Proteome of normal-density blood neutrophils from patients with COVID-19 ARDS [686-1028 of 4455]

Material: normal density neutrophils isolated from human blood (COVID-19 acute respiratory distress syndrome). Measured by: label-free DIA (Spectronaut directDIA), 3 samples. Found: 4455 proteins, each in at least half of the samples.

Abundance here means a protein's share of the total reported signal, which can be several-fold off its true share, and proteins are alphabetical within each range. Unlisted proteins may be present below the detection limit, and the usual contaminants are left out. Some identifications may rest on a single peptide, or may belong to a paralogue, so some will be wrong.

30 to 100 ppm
Gene	Protein name
ABI1	Abl interactor 1
ABRACL	Costars family protein ABRACL
ACAA1	3-ketoacyl-CoA thiolase, peroxisomal
ACAA2	3-ketoacyl-CoA thiolase, mitochondrial
ACADM	Medium-chain specific acyl-CoA dehydrogenase, mitochondrial
ACAP1	Arf-GAP with coiled-coil, ANK repeat and PH domain-containing protein 1
ACAP2	Arf-GAP with coiled-coil, ANK repeat and PH domain-containing protein 2
ACTR1B	Beta-centractin
ADAM8	Disintegrin and metalloproteinase domain-containing protein 8
ADAR	Double-stranded RNA-specific adenosine deaminase
ADGRE5	Adhesion G protein-coupled receptor E5
ADGRG3	Adhesion G protein-coupled receptor G3
AGPS	Alkyldihydroxyacetonephosphate synthase, peroxisomal
AGTRAP	Type-1 angiotensin II receptor-associated protein
ALDH4A1	Delta-1-pyrroline-5-carboxylate dehydrogenase, mitochondrial
ALYREF	THO complex subunit 4
ANKRD44	Serine/threonine-protein phosphatase 6 regulatory ankyrin repeat subunit B
ANP32B	Acidic leucine-rich nuclear phosphoprotein 32 family member B
ANP32E	Acidic leucine-rich nuclear phosphoprotein 32 family member E
AP1M1	AP-1 complex subunit mu-1
AP2A1	AP-2 complex subunit alpha-1
AP2A2	AP-2 complex subunit alpha-2
AP2B1	AP-2 complex subunit beta
AP2M1	AP-2 complex subunit mu
AP3B1	AP-3 complex subunit beta-1
APPL1	DCC-interacting protein 13-alpha
APRT	Adenine phosphoribosyltransferase
ARHGEF2	Rho guanine nucleotide exchange factor 2
ARHGEF6	Rho guanine nucleotide exchange factor 6
ARPC1A	Actin-related protein 2/3 complex subunit 1A
ATG3	Ubiquitin-like-conjugating enzyme ATG3
ATG7	Ubiquitin-like modifier-activating enzyme ATG7
ATIC	Bifunctional purine biosynthesis protein ATIC
ATL3	Atlastin-3
ATP1A1	Sodium/potassium-transporting ATPase subunit alpha-1
ATP2A2	Sarcoplasmic/endoplasmic reticulum calcium ATPase 2
ATP5MG	ATP synthase F(0) complex subunit g, mitochondrial
ATP5PD	ATP synthase peripheral stalk subunit d, mitochondrial
ATP6AP2	Renin receptor
ATP6V0D1	V-type proton ATPase subunit d 1
ATP6V1E1	V-type proton ATPase subunit E 1
ATP6V1G1	V-type proton ATPase subunit G 1
BLVRB	Flavin reductase (NADPH)
C5AR1	C5a anaphylatoxin chemotactic receptor 1
CAB39	Calcium-binding protein 39
CACYBP	Calcyclin-binding protein
CAD	Multifunctional protein CAD
CBL	E3 ubiquitin-protein ligase CBL
CBR1	Carbonyl reductase [NADPH] 1
CCAR1	Cell division cycle and apoptosis regulator protein 1
CD44	CD44 antigen
CD93	Complement component C1q receptor
CDC37	Hsp90 co-chaperone Cdc37
CHMP4B	Charged multivesicular body protein 4b
CLEC12A	C-type lectin domain family 12 member A
CLINT1	Clathrin interactor 1
CMPK2	UMP-CMP kinase 2, mitochondrial
CNP	2',3'-cyclic-nucleotide 3'-phosphodiesterase
COPG1	Coatomer subunit gamma-1
CRLF3	Cytokine receptor-like factor 3
CSE1L	Exportin-2
CSK	Tyrosine-protein kinase CSK
CSTB	Cystatin-B
CTBS	Di-N-acetylchitobiase
CTSA	Lysosomal protective protein
CUL2	Cullin-2
CYFIP1	Cytoplasmic FMR1-interacting protein 1
DCTN2	Dynactin subunit 2
DDB1	DNA damage-binding protein 1
DDT	D-dopachrome decarboxylase
DDX1	ATP-dependent RNA helicase DDX1
DDX3X	ATP-dependent RNA helicase DDX3X
DDX6	Probable ATP-dependent RNA helicase DDX6
DEF6	Differentially expressed in FDCP 6 homolog
DFFA	DNA fragmentation factor subunit alpha
DLD	Dihydrolipoyl dehydrogenase, mitochondrial
DOCK11	Dedicator of cytokinesis protein 11
DPP3	Dipeptidyl peptidase 3
DPP7	Dipeptidyl peptidase 2
ECH1	Delta(3,5)-Delta(2,4)-dienoyl-CoA isomerase, mitochondrial
EEF1B2	Elongation factor 1-beta
EFL1	Elongation factor-like GTPase 1
EFTUD2	116 kDa U5 small nuclear ribonucleoprotein component
EIF2AK2	Interferon-induced, double-stranded RNA-activated protein kinase
EIF2S1	Eukaryotic translation initiation factor 2 subunit 1
EIF2S3	Eukaryotic translation initiation factor 2 subunit 3
EIF3C	Eukaryotic translation initiation factor 3 subunit C
EIF4A3	Eukaryotic initiation factor 4A-III
EML2	Echinoderm microtubule-associated protein-like 2
ENPP7	Ectonucleotide pyrophosphatase/phosphodiesterase family member 7
EPB41	Protein 4.1
EPHX1	Epoxide hydrolase 1
ERLIN2	Erlin-2
ETFB	Electron transfer flavoprotein subunit beta
EVI2B	Protein EVI2B
EWSR1	RNA-binding protein EWS
FAH	Fumarylacetoacetase
FCAR	Immunoglobulin alpha Fc receptor
FCER1G	High affinity immunoglobulin epsilon receptor subunit gamma
FCGR2A	Low affinity immunoglobulin gamma Fc region receptor II-a
FCGR3A	Low affinity immunoglobulin gamma Fc region receptor III-A
FCSK	L-fucose kinase
FDXR	NADPH:adrenodoxin oxidoreductase, mitochondrial
FEN1	Flap endonuclease 1
FES	Tyrosine-protein kinase Fes/Fps
FFAR2	Free fatty acid receptor 2
FKBP5	Peptidyl-prolyl cis-trans isomerase FKBP5
FTH1	Ferritin heavy chain
FYB1	FYN-binding protein 1
GAK	Cyclin-G-associated kinase
GARS1	Glycine--tRNA ligase
GLUD1	Glutamate dehydrogenase 1, mitochondrial
GLYR1	Cytokine-like nuclear factor N-PAC
GMIP	GEM-interacting protein
GNA13	Guanine nucleotide-binding protein subunit alpha-13
GNAQ	Guanine nucleotide-binding protein G(q) subunit alpha
GNAS	Guanine nucleotide-binding protein G(s) subunit alpha isoforms XLas
GRK6	G protein-coupled receptor kinase 6
GSTK1	Glutathione S-transferase kappa 1
GUSB	Beta-glucuronidase
H3-3A	Histone H3.3
HCFC1	Host cell factor 1
HEBP2	Heme-binding protein 2
HEXA	Beta-hexosaminidase subunit alpha
HEXB	Beta-hexosaminidase subunit beta
HINT1	Adenosine 5'-monophosphoramidase HINT1
HLA-B	HLA class I histocompatibility antigen, B alpha chain
HNRNPAB	Heterogeneous nuclear ribonucleoprotein A/B
HNRNPDL	Heterogeneous nuclear ribonucleoprotein D-like
HNRNPR	Heterogeneous nuclear ribonucleoprotein R
HSD17B10	3-hydroxyacyl-CoA dehydrogenase type-2
IFI35	Interferon-induced 35 kDa protein
IFITM1	Interferon-induced transmembrane protein 1
IFITM3	Interferon-induced transmembrane protein 3
IMPDH1	Inosine-5'-monophosphate dehydrogenase 1
ISOC1	Isochorismatase domain-containing protein 1
ITGAL	Integrin alpha-L
ITPRIP	Inositol 1,4,5-trisphosphate receptor-interacting protein
JUP	Junction plakoglobin
KCNAB2	Voltage-gated potassium channel subunit beta-2
KCTD12	BTB/POZ domain-containing protein KCTD12
KIF5B	Kinesin-1 heavy chain
KRAS	GTPase KRas
LAMP1	Lysosome-associated membrane glycoprotein 1
LCP2	Lymphocyte cytosolic protein 2
LGALS1	Galectin-1
LGALS3BP	Galectin-3-binding protein
LRG1	Leucine-rich alpha-2-glycoprotein
LRPPRC	Leucine-rich PPR motif-containing protein, mitochondrial
LRRFIP1	Leucine-rich repeat flightless-interacting protein 1
LYPLA1	Acyl-protein thioesterase 1
MAN2B1	Lysosomal alpha-mannosidase
MANF	Mesencephalic astrocyte-derived neurotrophic factor
MAP2K3	Dual specificity mitogen-activated protein kinase kinase 3
MAPK3	Mitogen-activated protein kinase 3
MARCKS	Myristoylated alanine-rich C-kinase substrate
MARS1	Methionine--tRNA ligase, cytoplasmic
MATR3	Matrin-3
MCU	Calcium uniporter protein, mitochondrial
MFSD10	Major facilitator superfamily domain-containing protein 10
MGST1	Microsomal glutathione S-transferase 1
MMP25	Matrix metalloproteinase-25
MOGS	Mannosyl-oligosaccharide glucosidase
MT-CO2	Cytochrome c oxidase subunit 2
MYDGF	Myeloid-derived growth factor
MYO9B	Unconventional myosin-IXb
NADK	NAD kinase
NDUFS3	NADH dehydrogenase [ubiquinone] iron-sulfur protein 3, mitochondrial
NFKB1	Nuclear factor NF-kappa-B p105 subunit
NIPSNAP3A	Protein NipSnap homolog 3A
NIT2	Omega-amidase NIT2
NMI	N-myc-interactor
NQO2	Ribosyldihydronicotinamide dehydrogenase [quinone]
NT5C2	Cytosolic purine 5'-nucleotidase
OLA1	Obg-like ATPase 1
OLR1	Oxidized low-density lipoprotein receptor 1
OTULINL	Inactive ubiquitin thioesterase OTULINL
OXSR1	Serine/threonine-protein kinase OSR1
PA2G4	Proliferation-associated protein 2G4
PAFAH1B1	Platelet-activating factor acetylhydrolase IB subunit beta
PAICS	Bifunctional phosphoribosylaminoimidazole carboxylase/phosphoribosylaminoimidazole succinocarboxamide synthetase
PAK1	Serine/threonine-protein kinase PAK 1
PARVG	Gamma-parvin
PCNA	Proliferating cell nuclear antigen
PDS5B	Sister chromatid cohesion protein PDS5 homolog B
PFKFB2	6-phosphofructo-2-kinase/fructose-2,6-bisphosphatase 2
PGK2	Phosphoglycerate kinase 2
PLEKHO2	Pleckstrin homology domain-containing family O member 2
PLP2	Proteolipid protein 2
PLSCR1	Phospholipid scramblase 1
POR	NADPH--cytochrome P450 reductase
POTEKP	Putative beta-actin-like protein 3
PPA1	Inorganic pyrophosphatase
PPIC	Peptidyl-prolyl cis-trans isomerase C
PPM1B	Protein phosphatase 1B
PPP2CB	Serine/threonine-protein phosphatase 2A catalytic subunit beta isoform
PREX1	Phosphatidylinositol 3,4,5-trisphosphate-dependent Rac exchanger 1 protein
PRKCB	Protein kinase C beta type
PRPF19	Pre-mRNA-processing factor 19
PSMA3	Proteasome subunit alpha type-3
PSMA5	Proteasome subunit alpha type-5
PSMB2	Proteasome subunit beta type-2
PSMB3	Proteasome subunit beta type-3
PSMB4	Proteasome subunit beta type-4
PSMB8	Proteasome subunit beta type-8
PSMB9	Proteasome subunit beta type-9
PSMC1	26S proteasome regulatory subunit 4
PSMC2	26S proteasome regulatory subunit 7
PSMC3	26S proteasome regulatory subunit 6A
PSMC6	26S proteasome regulatory subunit 10B
PSMD1	26S proteasome non-ATPase regulatory subunit 1
PSMD11	26S proteasome non-ATPase regulatory subunit 11
PSMD2	26S proteasome non-ATPase regulatory subunit 2
PSMD3	26S proteasome non-ATPase regulatory subunit 3
PSTPIP1	Proline-serine-threonine phosphatase-interacting protein 1
PSTPIP2	Proline-serine-threonine phosphatase-interacting protein 2
PTPRE	Receptor-type tyrosine-protein phosphatase epsilon
PXN	Paxillin
QPCT	Glutaminyl-peptide cyclotransferase
RAB11FIP1	Rab11 family-interacting protein 1
RAB22A	Ras-related protein Rab-22A
RAB5C	Ras-related protein Rab-5C
RAB8B	Ras-related protein Rab-8B
RALY	RNA-binding protein Raly
RANBP1	Ran-specific GTPase-activating protein
RARS1	Arginine--tRNA ligase, cytoplasmic
RASAL3	RAS protein activator like-3
RASSF2	Ras association domain-containing protein 2
RBBP4	Histone-binding protein RBBP4
RBM14	RNA-binding protein 14
RCC2	Protein RCC2
RIGI	Antiviral innate immune response receptor RIG-I
RNASET2	Ribonuclease T2
ROCK1	Rho-associated protein kinase 1
RPL10A	Large ribosomal subunit protein uL1
RPL11	Large ribosomal subunit protein uL5
RPL12	Large ribosomal subunit protein uL11
RPL14	Large ribosomal subunit protein eL14
RPL27	Large ribosomal subunit protein eL27
RPL3	Large ribosomal subunit protein uL3
RPL4	Large ribosomal subunit protein uL4
RPL5	Large ribosomal subunit protein uL18
RPL6	Large ribosomal subunit protein eL6
RPL8	Large ribosomal subunit protein uL2
RPS11	Small ribosomal subunit protein uS17
RPS13	Small ribosomal subunit protein uS15
RPS15A	Small ribosomal subunit protein uS8
RPS16	Small ribosomal subunit protein uS9
RPS2	Small ribosomal subunit protein uS5
RPS25	Small ribosomal subunit protein eS25
RPS6	Small ribosomal subunit protein eS6
RPS6KA1	Ribosomal protein S6 kinase alpha-1
RPS7	Small ribosomal subunit protein eS7
RPS9	Small ribosomal subunit protein uS4
RPSA	Small ribosomal subunit protein uS2
RSU1	Ras suppressor protein 1
RTCB	RNA-splicing ligase RtcB homolog
RUVBL1	RuvB-like 1
RUVBL2	RuvB-like 2
SAR1A	Small COPII coat GTPase SAR1A
SARNP	SAP domain-containing ribonucleoprotein
SARS1	Serine--tRNA ligase, cytoplasmic
SASH3	SAM and SH3 domain-containing protein 3
SCCPDH	Saccharopine dehydrogenase-like oxidoreductase
SDHA	Succinate dehydrogenase [ubiquinone] flavoprotein subunit, mitochondrial
SEC11A	Signal peptidase complex catalytic subunit SEC11A
SEC23A	Protein transport protein Sec23A
SEC31A	Protein transport protein Sec31A
SEPTIN7	Septin-7
SEPTIN9	Septin-9
SH3BGRL	Adapter SH3BGRL
SH3BP1	SH3 domain-binding protein 1
SIGLEC14	Sialic acid-binding Ig-like lectin 14
SIGLEC5	Sialic acid-binding Ig-like lectin 5
SIPA1	Signal-induced proliferation-associated protein 1
SLK	STE20-like serine/threonine-protein kinase
SMARCA5	SWI/SNF-related matrix-associated actin-dependent regulator of chromatin subfamily A member 5
SND1	Staphylococcal nuclease domain-containing protein 1
SNRNP70	U1 small nuclear ribonucleoprotein 70 kDa
SNRPA1	U2 small nuclear ribonucleoprotein A'
SNRPB/SNRPN	Small nuclear ribonucleoprotein-associated proteins B and B'
SNRPD1	Small nuclear ribonucleoprotein Sm D1
SNX3	Sorting nexin-3
SOD1	Superoxide dismutase [Cu-Zn]
SPATA13	Spermatogenesis-associated protein 13
SPCS2	Signal peptidase complex subunit 2
SPN	Leukosialin
SRP14	Signal recognition particle 14 kDa protein
SRSF11	Serine/arginine-rich splicing factor 11
SRSF2	Serine/arginine-rich splicing factor 2
ST13	Hsc70-interacting protein
STBD1	Starch-binding domain-containing protein 1
STING1	Stimulator of interferon genes protein
STK26	Serine/threonine-protein kinase 26
STT3A	Dolichyl-diphosphooligosaccharide--protein glycosyltransferase subunit STT3A
STX7	Syntaxin-7
SUB1	Activated RNA polymerase II transcriptional coactivator p15
SULT1A1	Sulfotransferase 1A1
SUMO2	Small ubiquitin-related modifier 2
SURF4	Surfeit locus protein 4
SYNE2	Nesprin-2
SYTL1	Synaptotagmin-like protein 1
TAP2	Antigen peptide transporter 2
TARS1	Threonine--tRNA ligase 1, cytoplasmic
TBXAS1	Thromboxane-A synthase
TES	Testin
THEMIS2	Protein THEMIS2
TKFC	Triokinase/FMN cyclase
TLR2	Toll-like receptor 2
TMED10	Transmembrane emp24 domain-containing protein 10
TMED9	Transmembrane emp24 domain-containing protein 9
TMEM30A	Cell cycle control protein 50A
TNFAIP8	Tumor necrosis factor alpha-induced protein 8
TNPO1	Transportin-1
TNPO3	Transportin-3
TOM1	Target of Myb1 membrane trafficking protein
TOP2B	DNA topoisomerase 2-beta
TPD52L2	Tumor protein D54
TPP2	Tripeptidyl-peptidase 2
TPR	Nucleoprotein TPR
TRA2B	Transformer-2 protein homolog beta
TRIM25	E3 ubiquitin/ISG15 ligase TRIM25
TSN	Translin
TUBA1C	Tubulin alpha-1C chain
U2AF1	Splicing factor U2AF 35 kDa subunit
U2AF2	Splicing factor U2AF 65 kDa subunit
UBA6	Ubiquitin-like modifier-activating enzyme 6
UBE2I	SUMO-conjugating enzyme UBC9
UBE2L3	Ubiquitin-conjugating enzyme E2 L3
UBR4	E3 ubiquitin-protein ligase UBR4
UQCRC1	Cytochrome b-c1 complex subunit 1, mitochondrial
UQCRC2	Cytochrome b-c1 complex subunit 2, mitochondrial
USO1	General vesicular transport factor p115
USP15	Ubiquitin carboxyl-terminal hydrolase 15
USP5	Ubiquitin carboxyl-terminal hydrolase 5
VAMP7	Vesicle-associated membrane protein 7
VAMP8	Vesicle-associated membrane protein 8
VARS1	Valine--tRNA ligase
VDAC1	Non-selective voltage-gated ion channel VDAC1
VPS11	Vacuolar protein sorting-associated protein 11 homolog
VPS26A	Vacuolar protein sorting-associated protein 26A
YARS1	Tyrosine--tRNA ligase, cytoplasmic
YWHAQ	14-3-3 protein theta